## APZ42_028069 26S proteasome regulatory subunit 7 in Daphnia magna

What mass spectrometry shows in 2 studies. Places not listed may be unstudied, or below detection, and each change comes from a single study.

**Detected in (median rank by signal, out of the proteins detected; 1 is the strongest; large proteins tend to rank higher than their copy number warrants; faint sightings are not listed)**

• gut — #780 of 5000 (1 study)
• whole body — #800 of 4400 (1 study)
• whole organism — #700 of 2300 (1 study)